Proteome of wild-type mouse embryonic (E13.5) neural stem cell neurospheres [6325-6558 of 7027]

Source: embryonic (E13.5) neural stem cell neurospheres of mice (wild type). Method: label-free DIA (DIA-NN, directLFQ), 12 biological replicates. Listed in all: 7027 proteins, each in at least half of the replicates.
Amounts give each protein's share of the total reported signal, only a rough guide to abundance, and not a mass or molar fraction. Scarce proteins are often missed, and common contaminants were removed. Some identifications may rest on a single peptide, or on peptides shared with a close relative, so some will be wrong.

6325. Lcn6, LCN6 isoform alpha | 2.3 ppm, seen in 6 of 12
6326. Rnf10, E3 ubiquitin-protein ligase RNF10 | 2.3 ppm
6327. Nkap, NF-kappa-B-activating protein | 2.3 ppm, seen in 11 of 12
6328. Cwf19l2, CWF19-like protein 2 | 2.3 ppm
6329. Fgd3, FYVE, RhoGEF and PH domain-containing protein 3 | 2.3 ppm
6330. Tmem242, Transmembrane protein 242 | 2.3 ppm, seen in 9 of 12
6331. Mis18bp1, Mis18-binding protein 1 | 2.3 ppm
6332. Fundc1, FUN14 domain-containing protein 1 | 2.3 ppm, seen in 6 of 12
6333. Fam118a, Protein FAM118A | 2.3 ppm
6334. Acd, Adrenocortical dysplasia protein | 2.3 ppm, seen in 9 of 12
6335. Pcdhga6, Protocadherin gamma A6 | 2.3 ppm, seen in 10 of 12
6336. Lats1, Serine/threonine-protein kinase LATS1 | 2.3 ppm, seen in 9 of 12
6337. Tcf4, Transcription factor 4 | 2.3 ppm, seen in 8 of 12
6338. Satb1, DNA-binding protein SATB1 | 2.3 ppm, seen in 8 of 12
6339. Kctd21, BTB/POZ domain-containing protein KCTD21 | 2.3 ppm, seen in 11 of 12
6340. Mcee, Methylmalonyl-CoA epimerase, mitochondrial | 2.3 ppm, seen in 9 of 12
6341. Lcorl, Ligand-dependent nuclear receptor corepressor-like protein | 2.3 ppm, seen in 9 of 12
6342. Ddx55, ATP-dependent RNA helicase DDX55 | 2.3 ppm, seen in 11 of 12
6343. Chrnb3, Neuronal acetylcholine receptor subunit beta-3 | 2.3 ppm, seen in 10 of 12
6344. Jun, Transcription factor Jun | 2.3 ppm, seen in 10 of 12
6345. Fam76a, Protein FAM76A | 2.3 ppm, seen in 9 of 12
6346. Tmem14c, Transmembrane protein 14C | 2.3 ppm, seen in 10 of 12
6347. Ambra1, Activating molecule in BECN1-regulated autophagy protein 1 | 2.3 ppm, seen in 9 of 12
6348. Mrps12, Small ribosomal subunit protein uS12m | 2.3 ppm, seen in 9 of 12
6349. Syngr3, Synaptogyrin-3 | 2.2 ppm, seen in 10 of 12
6350. Cln8, Protein CLN8 | 2.2 ppm, seen in 9 of 12
6351. Tbc1d7, TBC1 domain family member 7 | 2.2 ppm, seen in 10 of 12
6352. Dhx35, Probable ATP-dependent RNA helicase DHX35 | 2.2 ppm, seen in 9 of 12
6353. Gps2, G protein pathway suppressor 2 | 2.2 ppm, seen in 10 of 12
6354. Rgp1, RAB6A-GEF complex partner protein 2 | 2.2 ppm, seen in 9 of 12
6355. Rgs20, Regulator of G-protein signaling 20 | 2.2 ppm, seen in 8 of 12
6356. Rnf185, E3 ubiquitin-protein ligase RNF185 | 2.2 ppm, seen in 9 of 12
6357. Mthfsd, Methenyltetrahydrofolate synthase domain-containing protein | 2.2 ppm, seen in 11 of 12
6358. Dnajc28, DnaJ homolog subfamily C member 28 | 2.2 ppm, seen in 11 of 12
6359. Cdyl2, Chromodomain Y-like protein 2 | 2.2 ppm, seen in 10 of 12
6360. Slc6a6, Sodium- and chloride-dependent taurine transporter | 2.2 ppm, seen in 10 of 12
6361. Cdc42se1, CDC42 small effector protein 1 | 2.2 ppm, seen in 6 of 12
6362. Tanc2, Protein TANC2 | 2.2 ppm, seen in 11 of 12
6363. Pptc7, Protein phosphatase PTC7 homolog | 2.2 ppm, seen in 11 of 12
6364. Dlg2, Disks large homolog 2 | 2.2 ppm, seen in 6 of 12
6365. Poll, DNA polymerase lambda | 2.2 ppm, seen in 8 of 12
6366. Uqcrh, Cytochrome b-c1 complex subunit 6, mitochondrial | 2.2 ppm, seen in 9 of 12
6367. Eeig1, Early estrogen-induced gene 1 protein | 2.2 ppm
6368. Melk, Maternal embryonic leucine zipper kinase | 2.2 ppm, seen in 7 of 12
6369. Chst3, Carbohydrate sulfotransferase 3 | 2.2 ppm, seen in 9 of 12
6370. Usp45, Ubiquitin carboxyl-terminal hydrolase 45 | 2.2 ppm, seen in 7 of 12
6371. Wdtc1, WD and tetratricopeptide repeats protein 1 | 2.2 ppm, seen in 9 of 12
6372. Alkbh8, tRNA (carboxymethyluridine(34)-5-O)-methyltransferase ALKBH8 | 2.2 ppm, seen in 7 of 12
6373. Nudt1, Oxidized purine nucleoside triphosphate hydrolase | 2.2 ppm, seen in 10 of 12
6374. Spice1, Spindle and centriole-associated protein 1 | 2.2 ppm, seen in 11 of 12
6375. Osbp2, Oxysterol-binding protein 2 | 2.2 ppm, seen in 6 of 12
6376. Rrm2b, Ribonucleoside-diphosphate reductase subunit M2 B | 2.2 ppm, seen in 10 of 12
6377. Alkbh1, Nucleic acid dioxygenase ALKBH1 | 2.2 ppm, seen in 8 of 12
6378. Nbr1, Next to BRCA1 gene 1 protein | 2.2 ppm, seen in 11 of 12
6379. Cav1, Caveolin-1 | 2.2 ppm, seen in 9 of 12
6380. Polr3h, DNA-directed RNA polymerase III subunit RPC8 | 2.2 ppm, seen in 9 of 12
6381. Pfkfb2, 6-phosphofructo-2-kinase/fructose-2,6-bisphosphatase 2 | 2.2 ppm, seen in 9 of 12
6382. Nlrp14, NACHT, LRR and PYD domains-containing protein 14 | 2.1 ppm, seen in 10 of 12
6383. Efcab14, EF-hand calcium-binding domain-containing protein 14 | 2.1 ppm, seen in 9 of 12
6384. Bmp2k, BMP-2-inducible protein kinase | 2.1 ppm, seen in 8 of 12
6385. Pih1d1, PIH1 domain-containing protein 1 | 2.1 ppm
6386. Dennd2b, DENN domain-containing protein 2B | 2.1 ppm, seen in 8 of 12
6387. Myl3, Myosin light chain 3 | 2.1 ppm, seen in 10 of 12
6388. Atad5, ATPase family AAA domain-containing protein 5 | 2.1 ppm, seen in 9 of 12
6389. Zfp688, Zinc finger protein 688 | 2.1 ppm, seen in 11 of 12
6390. Ccdc43, Coiled-coil domain-containing protein 43 | 2.1 ppm, seen in 10 of 12
6391. Mad2l1bp, MAD2L1-binding protein | 2.1 ppm, seen in 7 of 12
6392. Diaph3, Protein diaphanous homolog 3 | 2.1 ppm, seen in 11 of 12
6393. Zap70, Tyrosine-protein kinase ZAP-70 | 2.1 ppm, seen in 10 of 12
6394. Adh6a, Alcohol dehydrogenase 6A (class V) | 2.1 ppm, seen in 9 of 12
6395. Mrs2, Magnesium transporter MRS2 homolog, mitochondrial | 2.1 ppm, seen in 10 of 12
6396. Cblb, E3 ubiquitin-protein ligase CBL-B | 2.1 ppm, seen in 8 of 12
6397. Prodh, Proline dehydrogenase 1, mitochondrial | 2.1 ppm, seen in 9 of 12
6398. Scd1, Acyl-CoA desaturase 1 | 2.1 ppm, seen in 8 of 12
6399. Rad51, DNA repair protein RAD51 homolog 1 | 2.1 ppm, seen in 7 of 12
6400. Zfp266, Zinc finger protein 266 | 2.1 ppm
6401. Usf1/Usf2, Upstream stimulatory factor 1 | 2.1 ppm, seen in 9 of 12
6402. Efhd1/Efhd2, EF-hand domain-containing protein D1 | 2.1 ppm
6403. Tab2, TGF-beta-activated kinase 1 and MAP3K7-binding protein 2 | 2.1 ppm, seen in 10 of 12
6404. Cryl1, Lambda-crystallin homolog | 2.1 ppm, seen in 9 of 12
6405. Wdfy2, WD repeat and FYVE domain-containing protein 2 | 2.1 ppm, seen in 9 of 12
6406. Sema6a, Semaphorin-6A | 2.1 ppm, seen in 9 of 12
6407. Mrc2, C-type mannose receptor 2 | 2.1 ppm, seen in 8 of 12
6408. Mb21d2, Nucleotidyltransferase MB21D2 | 2 ppm, seen in 6 of 12
6409. Mast2, Microtubule-associated serine/threonine-protein kinase 2 | 2 ppm, seen in 11 of 12
6410. Coq3, Ubiquinone biosynthesis O-methyltransferase, mitochondrial | 2 ppm
6411. Tmem237, Transmembrane protein 237 | 2 ppm, seen in 9 of 12
6412. Odf2, Outer dense fiber protein 2 | 2 ppm, seen in 9 of 12
6413. Rab11fip3, Rab11 family-interacting protein 3 | 2 ppm, seen in 8 of 12
6414. Trim16, Tripartite motif-containing protein 16 | 2 ppm, seen in 7 of 12
6415. Rigi, Antiviral innate immune response receptor RIG-I | 2 ppm
6416. Gjb3, Gap junction beta-3 protein | 2 ppm, seen in 9 of 12
6417. Snrnp35, U11/U12 small nuclear ribonucleoprotein 35 kDa protein | 2 ppm
6418. Naa16, N-alpha-acetyltransferase 16, NatA auxiliary subunit | 2 ppm
6419. Znf513, Zinc finger protein 513 | 2 ppm, seen in 7 of 12
6420. Kmt5a, N-lysine methyltransferase KMT5A | 2 ppm
6421. Ndufv3, NADH dehydrogenase [ubiquinone] flavoprotein 3, mitochondrial | 2 ppm
6422. Pinx1, PIN2/TERF1-interacting telomerase inhibitor 1 | 2 ppm
6423. Alas1, 5-aminolevulinate synthase, non-specific, mitochondrial | 2 ppm, seen in 11 of 12
6424. Fam32a, Protein FAM32A | 2 ppm, seen in 11 of 12
6425. Pigu, GPI-anchor transamidase component PIGU | 2 ppm, seen in 6 of 12
6426. Farp2, FERM, ARHGEF and pleckstrin domain-containing protein 2 | 2 ppm, seen in 11 of 12
6427. Uggt2, UDP-glucose:glycoprotein glucosyltransferase 1 | 2 ppm, seen in 10 of 12
6428. C2cd2l, Phospholipid transfer protein C2CD2L | 2 ppm, seen in 10 of 12
6429. Gucy1b1, Guanylate cyclase soluble subunit beta-1 | 2 ppm, seen in 7 of 12
6430. Grk5, G protein-coupled receptor kinase 5 | 2 ppm
6431. Rtn2, Reticulon-2 | 2 ppm, seen in 10 of 12
6432. Hscb, Iron-sulfur cluster co-chaperone protein HscB | 2 ppm, seen in 10 of 12
6433. Bace1, Beta-secretase 1 | 2 ppm
6434. Ccdc186, Coiled-coil domain-containing protein 186 | 2 ppm
6435. Fam78b, Protein FAM78B | 2 ppm, seen in 9 of 12
6436. Tfdp1, Transcription factor Dp-1 | 2 ppm, seen in 10 of 12
6437. Gpatch4, G patch domain-containing protein 4 | 2 ppm
6438. Taf5l, TAF5-like RNA polymerase II p300/CBP-associated factor-associated factor 65 kDa subunit 5L | 2 ppm
6439. Adcy9, Adenylate cyclase type 9 | 2 ppm, seen in 7 of 12
6440. Mmaa, Methylmalonic aciduria type A homolog, mitochondrial | 2 ppm, seen in 9 of 12
6441. Cdk14, Cyclin-dependent kinase 14 | 1.9 ppm, seen in 10 of 12
6442. Ttc38, Tetratricopeptide repeat protein 38 | 1.9 ppm, seen in 10 of 12
6443. Slc41a3, Solute carrier family 41 member 3 | 1.9 ppm, seen in 11 of 12
6444. Fmnl1, Formin-like protein 1 | 1.9 ppm, seen in 6 of 12
6445. Chchd4, Mitochondrial intermembrane space import and assembly protein 40 | 1.9 ppm, seen in 6 of 12
6446. B4galnt4, N-acetyl-beta-glucosaminyl-glycoprotein 4-beta-N-acetylgalactosaminyltransferase 1 | 1.9 ppm, seen in 6 of 12
6447. Rnf7, RING-box protein 2 | 1.9 ppm, seen in 6 of 12
6448. Cox16, Cytochrome c oxidase assembly protein COX16 homolog, mitochondrial | 1.9 ppm, seen in 11 of 12
6449. Mtx3, Metaxin | 1.9 ppm, seen in 7 of 12
6450. Ergic2, Endoplasmic reticulum-Golgi intermediate compartment protein 2 | 1.9 ppm, seen in 9 of 12
6451. Ttpal, Alpha-tocopherol transfer protein-like | 1.9 ppm, seen in 8 of 12
6452. Abhd3, Phospholipase ABHD3 | 1.9 ppm, seen in 6 of 12
6453. Cstf2t, Cleavage stimulation factor subunit 2 tau variant | 1.9 ppm, seen in 9 of 12
6454. Smim26, Gene model 561, (NCBI) | 1.9 ppm, seen in 9 of 12
6455. Dipk1b, Divergent protein kinase domain 1B | 1.9 ppm, seen in 11 of 12
6456. Ercc6, DNA excision repair protein ERCC-6 | 1.9 ppm, seen in 8 of 12
6457. Myo1c, Unconventional myosin-Ic | 1.9 ppm, seen in 8 of 12
6458. Fbxl16, F-box/LRR-repeat protein 16 | 1.9 ppm, seen in 9 of 12
6459. Dis3l, DIS3-like exonuclease 1 | 1.9 ppm, seen in 11 of 12
6460. Cachd1, VWFA and cache domain-containing protein 1 | 1.9 ppm, seen in 11 of 12
6461. Pcdhb18, Protocadherin beta-18 | 1.9 ppm, seen in 8 of 12
6462. As3mt, Arsenite methyltransferase | 1.9 ppm, seen in 8 of 12
6463. Kiaa1549, UPF0606 protein KIAA1549 | 1.9 ppm, seen in 8 of 12
6464. Vps37a, Vacuolar protein sorting-associated protein 37A | 1.9 ppm
6465. Ago4/Ago3, Protein argonaute-4 | 1.9 ppm, seen in 8 of 12
6466. Pigb, GPI alpha-1,2-mannosyltransferase 3 | 1.9 ppm, seen in 11 of 12
6467. Cc2d2b, Coiled-coil and C2 domain containing 2B | 1.9 ppm
6468. Synj2, Synaptojanin-2 | 1.9 ppm
6469. Rbp1, Retinol-binding protein 1 | 1.9 ppm, seen in 9 of 12
6470. Aftph, Aftiphilin | 1.9 ppm, seen in 11 of 12
6471. Gpr137b, Integral membrane protein GPR137B | 1.9 ppm, seen in 8 of 12
6472. Enc1, Ectoderm-neural cortex protein 1 | 1.9 ppm, seen in 9 of 12
6473. Anxa11, Annexin A11 | 1.9 ppm, seen in 9 of 12
6474. Zfp358, Zinc finger protein 358 | 1.9 ppm, seen in 11 of 12
6475. Fam241a, Uncharacterized protein FAM241A | 1.9 ppm, seen in 11 of 12
6476. Dagla, Diacylglycerol lipase-alpha | 1.9 ppm, seen in 8 of 12
6477. Pcdhb19, Protocadherin beta 19 | 1.9 ppm, seen in 9 of 12
6478. Wdr53, WD repeat-containing protein 53 | 1.9 ppm
6479. Pcdhac1, Protocadherin alpha-C1 | 1.9 ppm, seen in 8 of 12
6480. Samtor, S-adenosylmethionine sensor upstream of mTORC1 | 1.9 ppm
6481. Ccdc61, Centrosomal protein CCDC61 | 1.9 ppm, seen in 9 of 12
6482. Cd93, Complement component C1q receptor | 1.9 ppm, seen in 6 of 12
6483. Pfkfb3, 6-phosphofructo-2-kinase/fructose-2, 6-biphosphatase 3 splice variant 2 | 1.8 ppm, seen in 7 of 12
6484. Fbxo28, F-box only protein 28 | 1.8 ppm, seen in 11 of 12
6485. Nfe2l3, Nuclear factor erythroid 2-related factor 3 | 1.8 ppm, seen in 9 of 12
6486. Dock9, Dedicator of cytokinesis protein 9 | 1.8 ppm, seen in 9 of 12
6487. Gins3, DNA replication complex GINS protein PSF3 | 1.8 ppm, seen in 10 of 12
6488. Nudt14, Uridine diphosphate glucose pyrophosphatase NUDT14 | 1.8 ppm, seen in 10 of 12
6489. Zfhx2, Zinc finger homeobox protein 2 | 1.8 ppm, seen in 9 of 12
6490. Tm2d2, TM2 domain-containing protein 2 | 1.8 ppm, seen in 6 of 12
6491. Mbd1, Methyl-CpG-binding domain protein 1 | 1.8 ppm, seen in 7 of 12
6492. Znhit6, Box C/D snoRNA protein 1 | 1.8 ppm, seen in 11 of 12
6493. Znf608, Zinc finger protein 608 | 1.8 ppm
6494. Sp3, Transcription factor Sp3 | 1.8 ppm, seen in 9 of 12
6495. Msln, Mesothelin | 1.8 ppm, seen in 11 of 12
6496. Nfyc, Nuclear transcription factor Y subunit gamma | 1.8 ppm, seen in 11 of 12
6497. Med4, Mediator of RNA polymerase II transcription subunit 4 | 1.8 ppm, seen in 7 of 12
6498. Cdk7, Cyclin-dependent kinase 7 | 1.8 ppm
6499. Znf431, Zinc finger protein 431 | 1.8 ppm, seen in 11 of 12
6500. Znf652, Zinc finger protein 652 | 1.8 ppm, seen in 9 of 12
6501. Irs1, Insulin receptor substrate 1 | 1.8 ppm, seen in 10 of 12
6502. Ttc39b, Tetratricopeptide repeat protein 39B | 1.8 ppm, seen in 10 of 12
6503. Fzd7, Frizzled-7 | 1.8 ppm, seen in 6 of 12
6504. Ppp1r3d, Protein phosphatase 1 regulatory subunit | 1.8 ppm, seen in 7 of 12
6505. Nudt15, Nucleotide triphosphate diphosphatase NUDT15 | 1.8 ppm, seen in 7 of 12
6506. Nsun5, 28S rRNA (cytosine-C(5))-methyltransferase | 1.8 ppm
6507. Rnf25, E3 ubiquitin-protein ligase RNF25 | 1.8 ppm, seen in 10 of 12
6508. Pik3cb, Phosphatidylinositol 4,5-bisphosphate 3-kinase catalytic subunit beta isoform | 1.8 ppm, seen in 10 of 12
6509. Thap11, THAP domain-containing protein 11 | 1.8 ppm, seen in 11 of 12
6510. Nlgn4l/Nlgn2/Nlgn3, Neuroligin 4-like | 1.8 ppm, seen in 7 of 12
6511. Snupn, Snurportin-1 | 1.8 ppm, seen in 10 of 12
6512. Ppp1r16b, Protein phosphatase 1 regulatory inhibitor subunit 16B | 1.8 ppm, seen in 8 of 12
6513. Ino80c, INO80 complex subunit C | 1.8 ppm, seen in 11 of 12
6514. Cenpq, Centromere protein Q | 1.8 ppm
6515. Il6st, Interleukin-6 receptor subunit beta | 1.8 ppm, seen in 7 of 12
6516. Trub2, Pseudouridylate synthase TRUB2, mitochondrial | 1.8 ppm, seen in 10 of 12
6517. Taf11, Transcription initiation factor TFIID subunit 11 | 1.8 ppm, seen in 11 of 12
6518. Rab32, Ras-related protein Rab-32 | 1.8 ppm
6519. Abca2, ATP-binding cassette sub-family A member 2 | 1.8 ppm, seen in 10 of 12
6520. Spry2, Protein sprouty homolog 2 | 1.7 ppm, seen in 8 of 12
6521. Slc35e3, Solute carrier family 35 member E3 | 1.7 ppm, seen in 6 of 12
6522. Supt3, SPT3, SAGA and STAGA complex component | 1.7 ppm, seen in 10 of 12
6523. Snx16, Sorting nexin-16 | 1.7 ppm, seen in 10 of 12
6524. Bcl7c, B-cell CLL/lymphoma 7 protein family member C | 1.7 ppm, seen in 7 of 12
6525. Oma1, Metalloendopeptidase OMA1, mitochondrial | 1.7 ppm, seen in 9 of 12
6526. Megf10, Multiple epidermal growth factor-like domains protein 10 | 1.7 ppm, seen in 6 of 12
6527. Fbxo45, F-box/SPRY domain-containing protein 1 | 1.7 ppm, seen in 6 of 12
6528. Rp1, Oxygen-regulated protein 1 | 1.7 ppm, seen in 7 of 12
6529. Phaf1, Phagosome assembly factor 1 | 1.7 ppm, seen in 7 of 12
6530. Zzz3, ZZ-type zinc finger-containing protein 3 | 1.7 ppm, seen in 7 of 12
6531. Mga, MAX gene-associated protein | 1.7 ppm, seen in 9 of 12
6532. Sh3bp5l, SH3 domain-binding protein 5-like | 1.7 ppm, seen in 10 of 12
6533. Hpdl, 4-hydroxyphenylpyruvate dioxygenase-like protein | 1.7 ppm, seen in 7 of 12
6534. Mab21L3, Protein mab-21-like 3 | 1.7 ppm
6535. Trim58, E3 ubiquitin-protein ligase TRIM58 | 1.7 ppm, seen in 8 of 12
6536. St8sia1, Alpha-N-acetylneuraminide alpha-2,8-sialyltransferase | 1.7 ppm
6537. Mrpl51, Large ribosomal subunit protein mL51 | 1.7 ppm
6538. Grin2b, Glutamate receptor ionotropic, NMDA 2B | 1.7 ppm, seen in 10 of 12
6539. Rnf34, E3 ubiquitin-protein ligase RNF34 | 1.7 ppm
6540. Mpv17l2, Mpv17-like protein 2 | 1.7 ppm, seen in 6 of 12
6541. Dpagt1, UDP-N-acetylglucosamine--dolichyl-phosphate N-acetylglucosaminephosphotransferase | 1.7 ppm, seen in 8 of 12
6542. Ftsj1, tRNA (cytidine(32)/guanosine(34)-2'-O)-methyltransferase | 1.7 ppm, seen in 6 of 12
6543. Tspan7, Tetraspanin-7 | 1.7 ppm, seen in 8 of 12
6544. Sapcd2, Suppressor APC domain-containing protein 2 | 1.7 ppm, seen in 7 of 12
6545. Rmnd1, Required for meiotic nuclear division protein 1 homolog | 1.7 ppm, seen in 6 of 12
6546. Sidt2, SID1 transmembrane family member 2 | 1.7 ppm, seen in 11 of 12
6547. Catsperg1, Cation channel sperm-associated protein subunit gamma 1 | 1.7 ppm, seen in 10 of 12
6548. Kank1, KN motif and ankyrin repeat domains 1 | 1.7 ppm, seen in 6 of 12
6549. Pex26, Peroxisome assembly protein 26 | 1.7 ppm, seen in 7 of 12
6550. Dcp1b, mRNA-decapping enzyme 1B | 1.7 ppm, seen in 8 of 12
6551. Rnd2, Rho-related GTP-binding protein RhoN | 1.7 ppm, seen in 9 of 12
6552. Dph2, 2-(3-amino-3-carboxypropyl)histidine synthase subunit 2 | 1.7 ppm, seen in 6 of 12
6553. Pole3, DNA polymerase epsilon subunit 3 | 1.7 ppm, seen in 9 of 12
6554. Lama2, Laminin subunit alpha-2 | 1.7 ppm
6555. Grxcr2, Glutaredoxin domain-containing cysteine-rich protein 2 | 1.6 ppm, seen in 10 of 12
6556. Cfap251, Cilia- and flagella-associated protein 251 | 1.6 ppm, seen in 9 of 12
6557. Gtf2a2, Transcription initiation factor IIA subunit 2 | 1.6 ppm, seen in 9 of 12
6558. Pnpla7, Patatin-like phospholipase domain-containing protein 7 | 1.6 ppm, seen in 10 of 12